# BAG family molecular chaperone regulator 4 (BAG4) in Homo sapiens

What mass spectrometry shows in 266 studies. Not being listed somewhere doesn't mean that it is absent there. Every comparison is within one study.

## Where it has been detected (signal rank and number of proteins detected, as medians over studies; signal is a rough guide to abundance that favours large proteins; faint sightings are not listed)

- mammary xenograft tumor (Homo sapiens with Mus musculus); rank 1500 of 8100 (1 study)
- mature monocyte-derived dendritic cells (Homo sapiens with human herpesvirus 2); rank 1100 of 3800 (1 study)
- head and neck squamous cell carcinoma tumor; rank 1900 of 9200 (1 study)
- synovial fibroblasts; rank 1000 of 2200 (1 study)
- colorectal cancer organoids; rank 1800 of 6200 (1 study)
- mesangial cells; rank 2100 of 6800 (1 study)
- telencephalic organoids; rank 2100 of 5900 (1 study)
- KBM-7 cells; rank 2400 of 7500 (1 study)
- monocyte-derived mature dendritic cells (Homo sapiens with Human alphaherpesvirus 2); rank 1900 of 3900 (1 study)
- MEG-01 cells; rank 2600 of 7300 (2 studies, 990 to 4300)
- Flp-In 293 cells; rank 2700 of 7700 (1 study)
- cancer-associated fibroblasts; rank 2500 of 6400 (1 study)
- colon cancer cells; rank 2600 of 6100 (1 study)
- cancer cell lines; rank 2800 of 6900 (2 studies, 2300 to 3300)
- cholangiocytes; rank 3000 of 7500 (1 study)
- pluripotent stem cells; rank 2600 of 5600 (1 study)
- MOLM-13 cells; rank 2900 of 6600 (2 studies, 2100 to 3700)
- induced neurons; rank 3200 of 7800 (2 studies, 2500 to 3800)
- LP-1 cells; rank 3200 of 8100 (1 study)
- CD34+ hematopoietic stem/progenitor cells; rank 3000 of 7000 (1 study)
- Huh7 cells (Homo sapiens with SARS coronavirus); rank 2900 of 6500 (1 study)
- mesenchymal stem cells; rank 3200 of 7500 (1 study)
- THP-1 cells; rank 2900 of 6000 (5 studies, 2300 to 4300)
- OPM-2 cells; rank 3400 of 8100 (1 study)
- Ewing sarcoma xenograft tumors (Homo sapiens with Mus musculus); rank 2900 of 5600 (1 study)
- NT2-D1 cells; rank 2700 of 4800 (1 study)
- fibroblasts (Homo sapiens with human cytomegalovirus); rank 3100 of 6600 (1 study)
- HaCaT cells (Homo sapiens with Human alphaherpesvirus 1); rank 3200 of 6600 (1 study)
- fibroblasts (Homo sapiens with Human betaherpesvirus 5); rank 3200 of 6900 (1 study)
- HFFF-TERT fibroblasts (Homo sapiens with Human betaherpesvirus 5); rank 3400 of 7800 (1 study)
- mature monocyte-derived dendritic cells (Homo sapiens with human herpesvirus 1); rank 2400 of 3800 (1 study)
- U937 cells; rank 2600 of 4400 (3 studies, 2000 to 4400)
- THP-1 macrophages; rank 2900 of 5600 (1 study)
- HEK293T cells; rank 3200 of 6700 (18 studies, middle half 2700 to 4300)
- fibroblasts; rank 3200 of 6800 (1 study)
- AML cells; rank 3000 of 5800 (2 studies, 2700 to 3300)
- endometrium; rank 2500 of 4000 (1 study)
- SNU-C5 cells (Homo sapiens with Escherichia coli); rank 3800 of 9100 (1 study)
- OVCAR-8 cells; rank 3200 of 6300 (2 studies, 3100 to 3400)
- dental pulp stem cells; rank 2700 of 4400 (1 study)
- SNU-C5 cells; rank 3700 of 8000 (1 study)
- Huh7 cells (Homo sapiens with Severe acute respiratory syndrome coronavirus 2); rank 3600 of 7600 (1 study)
- NT2 cells; rank 3200 of 6100 (2 studies, 1500 to 4900)
- Huh7 cells; rank 3700 of 7900 (6 studies, 3100 to 6100)
- MIA PaCa-2 cells; rank 3300 of 6100 (3 studies, 3100 to 4000)
- induced pluripotent stem cells; rank 3800 of 7800 (6 studies, 2000 to 4300)
- MEL202 R625G-DEG cells; rank 3800 of 7900 (1 study)
- HMC3 cells; rank 3900 of 8100 (2 studies, 3000 to 4700)
- K562 cells; rank 3600 of 6900 (15 studies, middle half 3200 to 3900)
- MOLT-4 cells; rank 3400 of 6100 (1 study)
- A1847 cells; rank 2900 of 4400 (1 study)
- NB1 cells; rank 4000 of 8300 (2 studies, 3600 to 4300)
- LM2 cells; rank 3700 of 7400 (1 study)
- A2780 cells; rank 3800 of 7600 (2 studies, 3500 to 4100)
- Huh7 cells (Homo sapiens with MERS coronavirus); rank 3600 of 6900 (1 study)
- jejunal enteroids; rank 3600 of 6700 (1 study)
- neurons; rank 3400 of 5800 (1 study)
- leukemic stem/progenitor cells; rank 3900 of 7800 (1 study)
- HPAC cells; rank 3500 of 6100 (1 study)
- Jurkat cells; rank 3700 of 7000 (8 studies, middle half 2400 to 4300)
- DLD-1 cells; rank 4300 of 9300 (2 studies, 3700 to 5000)
- OCI-AML2 cells; rank 3300 of 5200 (2 studies, 2600 to 4000)
- mobilized peripheral blood CD34+ cells; rank 4100 of 8300 (1 study)
- Ramos cells; rank 3100 of 4500 (1 study)
- 293T cells (Homo sapiens with Severe acute respiratory syndrome coronavirus 2); rank 4000 of 7600 (1 study)
- 293T cells; rank 4000 of 7600 (1 study)
- COR-L24 cells; rank 4200 of 8500 (1 study)
- double-positive cells; rank 3500 of 5800 (1 study)
- HCT116 cells; rank 3800 of 6700 (13 studies, middle half 3400 to 4200)
- A549 cells (Homo sapiens with Human adenovirus C serotype 5); rank 3500 of 5600 (1 study)
- 22Rv1 cells; rank 3600 of 6100 (2 studies, 2600 to 4600)
- aortic endothelial cells; rank 4300 of 8600 (1 study)
- NALM-6 cells; rank 4200 of 8100 (1 study)
- HEL cells; rank 3400 of 5500 (1 study)
- MRC-5 cells; rank 3600 of 5900 (1 study)
- MDA-MB-231-LM2 cells; rank 3500 of 5600 (1 study)
- T-REx-293 cells; rank 4400 of 8900 (1 study)
- SUM159PT cells; rank 3600 of 6000 (4 studies, 2800 to 4200)
- A549 cells; rank 4200 of 8000 (6 studies, 2900 to 5500)
- GSC456 glioblastoma stem cells; rank 3900 of 7000 (1 study)
- MFM223 and MDA-MB-231 cells; rank 3900 of 6900 (1 study)
- T2 cells; rank 3200 of 4700 (1 study)
- medulloblastoma; rank 4000 of 7200 (1 study)
- SK-MEL-147 cells; rank 4200 of 8000 (1 study)
- hTERT RPE-1 cells; rank 4200 of 7800 (2 studies, 3500 to 4900)
- embryonic stem cells; rank 4500 of 8900 (3 studies, 4400 to 6100)
- cerebral organoids; rank 4100 of 7300 (2 studies, 3900 to 4300)
- U2OS cells; rank 4200 of 7700 (4 studies, 2400 to 4900)
- A549 cells (Homo sapiens with Simian adenovirus Y25 with Severe acute respiratory syndrome coronavirus 2); rank 3900 of 6400 (1 study)
- melanoma cells; rank 4200 of 7400 (1 study)
- iPSC-derived cardiomyocytes; rank 5100 of 11000 (1 study)
- MRC-5 cells (Homo sapiens with Simian adenovirus Y25 with Severe acute respiratory syndrome coronavirus 2); rank 3700 of 5900 (1 study)
- U1 cells (Homo sapiens with Human immunodeficiency virus 1); rank 3900 of 6400 (1 study)
- KYSE-270 cells; rank 4500 of 8300 (1 study)
- K029A cells; rank 4000 of 6600 (1 study)
- HEK293 Flp-In cells; rank 4600 of 8400 (1 study)
- KG-1 cells; rank 3900 of 6000 (1 study)
- HaCaT cells; rank 4500 of 8400 (3 studies, 3200 to 5800)
- TEX cells; rank 4100 of 6800 (1 study)
- lymphoma cell lines; rank 4800 of 9100 (1 study)
- MCF7 cells; rank 4300 of 7300 (2 studies, 3500 to 5100)
- HEK293 cells; rank 4200 of 7200 (18 studies, middle half 3700 to 5000)
- T47D cells; rank 3700 of 5600 (1 study)
- neural progenitor cells; rank 4000 of 6500 (2 studies, 3500 to 4600)
- OV81.2 cells; rank 4300 of 7200 (1 study)
- SH-SY5Y cells; rank 4700 of 8700 (7 studies, 3500 to 5600)
- brain endothelial cells; rank 4700 of 8500 (1 study)
- kidney endothelial cells; rank 4700 of 8500 (1 study)
- Calu-3 cells (Homo sapiens with Severe acute respiratory syndrome coronavirus 2); rank 4400 of 7400 (3 studies, 3500 to 4700)
- Caco-2 cells (Homo sapiens with Severe acute respiratory syndrome coronavirus 2); rank 4400 of 7400 (1 study)
- luminal progenitor cells; rank 3900 of 5800 (1 study)
- RKO cells; rank 4300 of 7200 (2 studies, 4000 to 4700)
- RCC4 cells; rank 4100 of 6300 (1 study)
- HAP1 cells; rank 4400 of 7300 (6 studies, 2300 to 5900)
- HUVEC; rank 4700 of 8500 (3 studies, 4500 to 5800)
- BJ-5ta cells; rank 4100 of 6400 (1 study)
- SK-MEL-2 cells; rank 4600 of 8000 (1 study)
- dermal fibroblasts; rank 4000 of 5800 (2 studies, 3900 to 4100)
- iPSC-derived neuronal cells; rank 4600 of 7600 (1 study)
- MV4-11 cells; rank 4800 of 8400 (2 studies, 4700 to 4900)
- MD55A3 cells; rank 4600 of 7700 (1 study)
- ME-1 cells; rank 4000 of 5800 (1 study)
- A431 cells; rank 4700 of 8000 (2 studies, 4500 to 4900)
- cardiac endothelial cells; rank 4800 of 8400 (1 study)
- HFFF-TERT fibroblasts (Homo sapiens with human cytomegalovirus); rank 4000 of 5800 (1 study)
- Mast97 cells; rank 4900 of 8700 (1 study)
- Caco-2 cells; rank 4400 of 7100 (2 studies, 4300 to 4600)
- BLM cells; rank 4600 of 7700 (1 study)
- KG-1a cells; rank 4100 of 6000 (1 study)
- liver endothelial cells; rank 4900 of 8400 (1 study)
- MDA-MB-231 cells; rank 4400 of 7000 (4 studies, 3800 to 5800)
- retinal pigment epithelium; rank 4500 of 7100 (1 study)
- SW480 cells; rank 4900 of 8500 (3 studies, 4900 to 6000)
- MCF10A cells; rank 4600 of 7500 (2 studies, 3300 to 5900)
- 1BR3-hTERT cells; rank 4600 of 7400 (1 study)
- lung endothelial cells; rank 4900 of 8500 (1 study)
- Calu-3 cells; rank 4600 of 7400 (2 studies, 4200 to 5000)
- HepG2 cells; rank 4900 of 8200 (9 studies, middle half 4100 to 5200)
- MAST109 cells; rank 5100 of 8700 (1 study)
- SW620 cells; rank 4800 of 7900 (1 study)
- LPS141 cells; rank 4900 of 8200 (1 study)
- blood outgrowth endothelial cells; rank 5000 of 8300 (1 study)
- iPSC-derived neurons; rank 4400 of 6300 (2 studies, 3200 to 5600)
- BT-549 cells; rank 4700 of 7200 (2 studies, 4300 to 5100)
- HT-1080 cells; rank 5200 of 8900 (1 study)
- BE(2)-C cells; rank 4800 of 7400 (1 study)
- colon organoids; rank 4600 of 6800 (1 study)
- SEM cells; rank 5000 of 8100 (1 study)
- HFFF2 cells (Homo sapiens with Human betaherpesvirus 5); rank 4600 of 6800 (1 study)
- GP2d cells; rank 4600 of 6700 (1 study)
- KCNR cells; rank 5300 of 8700 (1 study)
- prostate cancer cells; rank 5100 of 8400 (2 studies, 4900 to 5400)
- OV231 cells; rank 4800 of 7200 (1 study)
- A375 cells; rank 4900 of 7400 (2 studies, 4100 to 5700)
- VCaP cells; rank 4800 of 7100 (1 study)
- RC-K8 cells; rank 5000 of 7800 (1 study)
- NCI-H1975 cells; rank 5100 of 7900 (1 study)
- HT-29 cells; rank 5300 of 8600 (2 studies, 5100 to 5600)
- gastric cancer cell lines; rank 5000 of 7500 (1 study)
- PC-3 cells; rank 5000 of 7500 (3 studies, 3600 to 6300)
- 1321N1 cells; rank 6000 of 11000 (1 study)
- MCF7 and T47D cells; rank 5000 of 7400 (1 study)
- EBC-1 cells; rank 4900 of 7100 (1 study)
- GAMG cells; rank 5000 of 7400 (1 study)
- NCI-H2030 cells; rank 5300 of 7900 (1 study)
- iPSC-derived astrocytes (Homo sapiens with JC polyomavirus); rank 5200 of 7600 (1 study)
- MDA-MB-468 cells; rank 6300 of 11000 (1 study)
- Flp-In T-REx 293 cells; rank 5500 of 8300 (1 study)
- OCI-Ly1 cells; rank 5400 of 7900 (1 study)
- prefrontal cortex; rank 5900 of 8500 (1 study)
- LS180 cells; rank 6700 of 11000 (1 study)
- LNCaP cells; rank 6100 of 8800 (1 study)
- embryoid bodies; rank 6400 of 9500 (1 study)
- SK-MEL-28 cells; rank 7300 of 11000 (1 study)
- Merkel cell carcinoma xenograft tumor (Homo sapiens with Mus musculus); rank 7400 of 11000 (1 study)

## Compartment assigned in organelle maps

- cytosol; Flp-In 293 cells, HEK293 cells, SGBS adipocytes, SGBS preadipocytes, iNeurons, A549 cells
- nucleosol (UniProt gives cytoplasm); HCC827 cells, NCI-H322 cells

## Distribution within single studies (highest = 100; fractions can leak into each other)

- haematopoietic and lymphoid cancer cell lines 100, bone cancer cell lines 87, esophagus cancer cell lines 78, soft tissue cancer cell lines 78, down to biliary tract cancer cell lines 20
- HCC1569 cells 100, BT-549 cells 72, HCC1187 cells 64, MCF7 cells 51, down to HCC70 cells 33
- HCC38 cells 100, CAL-51 cells 82, MDA-MB-157 cells 62, HCC1143 cells 62, down to T47D cells 42
- BT-549 cells 100, HCC1937 cells 95, HCC1599 cells 94, SUM185PE cells 73, down to HCC2157 cells 41
- HEK293T cells 100, SK-N-AS cells 96, Jurkat cells 62, CAL-33 cells 48
- Huh7 cells 100, PH5CH hepatocytes 80, PLC/PRF/5 cells 52, Hep3B cells 51, down to SNU-182 cells 18
- K562 cells 100, SK-MEL-147 cells 70, Jurkat cells 62, A431 cells 60, down to MCF7 cells 25
- Huh7 cells 100, PH5CH cells 80, PH5CM-LTb1 cells 69, PLC/PRF/5 cells 52, down to SNU-182 cells 18

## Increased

- human A673 Ewing sarcoma cells with doxycycline-inducible EWSR1-FLI1 shRNA | doxycycline-induced EWSR1-FLI1 knockdown vs untreated | 1.8-fold (n=3)
- primary B cells isolated from human peripheral blood and cultured | EBV infection (4 days) vs uninfected | 1.7-fold (n=3)
- primary B cells isolated from human peripheral blood and cultured | EBV infection (7 days) vs uninfected | 1.8-fold (n=3)
- primary B cells isolated from human peripheral blood and cultured | EBV infection (14 days) vs uninfected | 1.7-fold (n=3)
- patient-derived GNS166 glioma stem cells cultured as adherent neural stem cell cultures | 5 µM FRB56 vs untreated | 2.3-fold (n=4)
- urea-soluble insoluble fraction of human HEK293 cells transfected with huntingtin exon 1 constructs | Httex1 72Q-GFP vs GFP alone | 19-fold (n=3)
- human hiPSC-derived Ngn2-induced neurons vs human hiPSCs | Ngn2-induced neurons (18 days) vs hiPSCs | 3.5-fold (n=2)
- human induced pluripotent stem cells 201B7 vs human dermal fibroblasts HDF1388 in culture | iPSC 201B7 vs parental dermal fibroblasts | 2.4-fold (n=3)
- human K029A melanoma cells | chronic BRAF-inhibitor resistant vs parental, both DMSO-treated | 1.3-fold (n=3)
- human MCF-7 breast cancer cells FACS-sorted from 3D spheroids | co-culture with neural progenitor cells vs spheroids alone | 1.9-fold (n=4)
- human PaTu-8902 pancreatic cancer cells | 500 nM brequinar (7 days) vs DMSO | 1.3-fold (n=3)
- human PaTu-8902 pancreatic cancer cells | 5 uM brequinar (7 days) vs DMSO | 1.4-fold (n=3)
- PMA-differentiated human THP-1 macrophages vs human THP-1 cells | PMA-differentiated M0 macrophages vs undifferentiated THP-1 monocytes | 1.5-fold (n=3)
- chromatin fraction of human U2OS cells | H2O2 (20 min) vs untreated | 1.6-fold (n=4)

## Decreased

- human ASC/TERT1 adipose-derived mesenchymal stem cells carrying an empty vector | osteogenic induction for 14 days vs growth medium (day 0), mock control cells | 1.6-fold (n=3)
- surgically resected breast tissue from patients with triple-negative breast cancer | triple-negative breast tumor vs matched adjacent non-tumor tissue | 2-fold (n=9)
- human GSC456 glioblastoma stem cells | YRDC knockdown vs control knockdown, both in high threonine medium | 1.4-fold (n=4)
- human HEK293T cells | MG132 vs DMSO in complete medium | 1.5-fold (n=4)
- human HEK293T cells | MG132 vs DMSO in cysteine-free medium | 1.8-fold (n=4)
- human HepG2 cells | DFX (iron chelator) treatment vs untreated | 1.3-fold (n=3)
- human HMC3 microglial cells | Torin2 (24 h) vs DMSO | 1.8-fold (n=3)
- human Huh7 hepatoma cells | MERS-CoV infection (24 h) vs mock | 1.3-fold (n=3)
- H9 human embryonic stem cells differentiating into induced neurons by NGN2 induction | day 4 vs day 0 of neuronal differentiation | 1.3-fold (n=2)
- H9 human embryonic stem cells differentiating into induced neurons by NGN2 induction | day 6 vs day 0 of neuronal differentiation | 1.3-fold (n=2)
- H9 human embryonic stem cells differentiating into induced neurons by NGN2 induction | day 8 vs day 0 of neuronal differentiation | 1.5-fold (n=2)
- H9 human embryonic stem cells differentiating into induced neurons by NGN2 induction | day 10 vs day 0 of neuronal differentiation | 1.6-fold (n=2); this study has 2 more such comparisons
- human iPSC-derived cells carrying doxycycline-inducible NGN2, cultured feeder-free | day 7 of neuronal induction vs undifferentiated iPSCs | 2.3-fold (n=3)
- human KOLF2.1J iPSCs differentiated into neurons in culture | day 3 of neuronal differentiation vs undifferentiated iPSCs | 1.7-fold (n=5)
- human KOLF2.1J iPSCs differentiated into neurons in culture | day 7 of neuronal differentiation vs undifferentiated iPSCs | 3.1-fold (n=5)
- human KOLF2.1J iPSCs differentiated into neurons in culture | day 10 of neuronal differentiation vs undifferentiated iPSCs | 2.2-fold (n=5)
- human KOLF2.1J iPSCs differentiated into neurons in culture | day 14 of neuronal differentiation vs undifferentiated iPSCs | 2.5-fold (n=5)
- human KOLF2.1J iPSCs differentiated into neurons in culture | day 21 of neuronal differentiation vs undifferentiated iPSCs | 3.1-fold (n=5)
- human Ff-I01 iPSCs differentiated into hepatocyte-like cells in 2D culture | day 17 of differentiation vs day 0 iPSCs | 1.6-fold (n=2)
- human Ff-I01 iPSCs differentiated into hepatocyte-like cells in 2D culture | day 21 of differentiation vs day 0 iPSCs | 1.7-fold (n=3)
- pancreatic cells differentiated in vitro from human embryonic stem cell line HUES8 | day 59 duct-like organoids vs day 13 pancreatic progenitors | 1.7-fold (n=3)
- human ReNcell neural stem cells differentiated into neurons | day 3 vs day 0 of neuronal induction, 2D culture | 1.6-fold (n=2)
- human ReNcell neural stem cells differentiated into neurons | day 8 vs day 0 of neuronal induction, 2D culture | 1.8-fold (n=2)
- human ReNcell neural stem cells differentiated into neurons | day 18 vs day 0 of neuronal induction, 2D culture | 1.9-fold (n=2)
- human ReNcell neural stem cells differentiated into neurons | day 3 vs day 0 of neuronal induction, 3D culture | 1.3-fold (n=2); this study has 2 more such comparisons
- human SH-SY5Y neuroblastoma cells | differentiation for 10 days vs undifferentiated, wild type | 1.6-fold (n=3)
- PMA-differentiated human THP-1 macrophages | MVA infection (12 h) vs mock-infected (12 h) | 1.4-fold (n=2)
- PMA-differentiated human THP-1 macrophages | MVA infection with cytosine arabinoside (12 h) vs mock-infected (12 h) | 1.5-fold (n=2)
- tissue-engineered human veins | reconditioning with whole blood vs decellularized | 1.5-fold (n=15)
- human WI-38 fibroblast cells | aging vs control | 1.8-fold

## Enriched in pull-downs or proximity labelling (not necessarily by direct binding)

- anti-HA pull-downs from human A549 cells expressing HA-tagged viral proteins | HA-SARS-CoV ORF9b pull-down vs control pull-down | 4-fold (n=4)
- streptavidin pull-downs of biotinylated proteins from fixed human cultured cells | XIST RNA FISH+ labeling vs control | quantified only in XIST FISH+ (n=3)
- chromatin immunoprecipitates from doxycycline-induced human H9-TCF7L1 embryonic stem cells | anti-FLAG (FLAG-TCF7L1) pull-down vs IgG control | 9.5-fold (n=3)
- anti-Strep pull-downs from human HEK293 Flp-In T-REx cells inducibly expressing SH-tagged bait | SH-SZT2 pull-down (starved) vs SH-GFP pull-down | 19-fold (n=6)
- human 293T cells | organic solvent extraction of cross-linked nucleic acid-protein complexes vs total cell lysate | 4.7-fold (n=3)
- anti-HA pull-downs from human HEK293T cells | HA-NS1 (F103/M106, G184) pull-down vs untransfected control | 5.6-fold (n=4)
- anti-HA pull-downs from human HEK293T cells | full-length HA-NS1 (PR8, S103/I106, G184) pull-down vs untransfected control | 3.3-fold (n=4)
- Strep-Tactin pull-downs from human HEK293T cells | AKAP2 pull-down vs empty vector pull-down | 4.3-fold (n=3)
- anti-FLAG pull-downs from human HEK293T cells | NUDT5-3xFlag pull-down vs untagged control pull-down | 5.4-fold (n=3, technical repeats)
- anti-FLAG pull-downs from human HEK293T cells | NUDT5 Y74F-3xFlag pull-down vs untagged control pull-down | 4.6-fold (n=3, technical repeats)
- streptavidin bead pull-downs from lysate of human INA-6 myeloma cells | probe BG135 pull-down vs control beads | 32-fold (n=3)
- streptavidin bead pull-downs from lysate of human INA-6 myeloma cells | probe BG137 pull-down vs control beads | 290-fold (n=3)
- streptavidin bead pull-downs from lysate of human INA-6 myeloma cells | probe BG138 pull-down vs control beads | 30-fold (n=3)
- anti-FLAG pull-downs from human SW620 colon cancer cells | Flag-Tet2CD pull-down vs empty vector pull-down | quantified only in SW620 Tet2CD (n=3, technical repeats)
- anti-Strep pull-downs from KSHV-infected human TREx-BCBL1-RTA cells expressing strep-tagged proteins | vIRF1 AAA mutant pull-down vs GFP pull-down | quantified only in vIRF1 AAA (n=2)
- anti-RPA70 immunoprecipitates from FACS-sorted G1-phase human U-2 OS FUCCI cells vs anti-IgG control immunoprecipitates from FACS-sorted G1-phase human U-2 OS FUCCI cells | RPA70 pull-down vs IgG control | 9.8-fold (n=4)

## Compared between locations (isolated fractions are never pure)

- Homo sapiens CD4+ T cells | nucleus vs cytosol, resting cells | 1.7-fold lower (n=3)
- Homo sapiens CD4+ T cells | membrane/organelle fraction vs cytosol, resting cells | 1.4-fold lower (n=3)
- Homo sapiens | HepG2 cells vs PH5CH hepatocytes | 2-fold lower (n=3)
- Homo sapiens | HT-29 cells vs iPSCs | 3.2-fold lower (n=3)

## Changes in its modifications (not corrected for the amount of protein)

- S179 phosphorylation (O95429): human PANC-1 pancreatic carcinoma cells | vvDD-IL2 vaccinia virus infection vs mock | 1.8-fold lower (n=4)
- S179 phosphorylation (O95429): human RPE1 epithelial cells | DYRK1B-SFB overexpression (doxycycline, 36 h) vs DYRK1B control line | 2.7-fold higher (n=2)
- S179 phosphorylation (O95429): human RPE-1 retinal pigment epithelial cells | DYRK1A(WT)-SFB overexpression vs parental | 1.7-fold higher (n=4)
- S179 phosphorylation (O95429): human RPE-1 retinal pigment epithelial cells | kinase-dead DYRK1A(K188R)-SFB vs wild-type DYRK1A-SFB overexpression | 2.1-fold lower (n=4)
- S245 phosphorylation (O95429): human cardiac myocytes (HCM) in culture | 10% serum (10 min) vs untreated | 2.8-fold higher (n=4)
- S245 phosphorylation (O95429): human HaCaT cells | 10% serum (10 min) vs untreated | 11-fold higher (n=4)
- S7 phosphorylation (O95429): human DLD-1 cells | 10% serum (10 min) vs untreated | 12-fold higher (n=4)
- T181 phosphorylation (O95429): human RPE-1 retinal pigment epithelial cells | DYRK1A(WT)-SFB overexpression vs parental | 1.5-fold higher (n=4)
- T181 phosphorylation (O95429): human RPE-1 retinal pigment epithelial cells | kinase-dead DYRK1A(K188R)-SFB vs wild-type DYRK1A-SFB overexpression | 1.9-fold lower (n=4)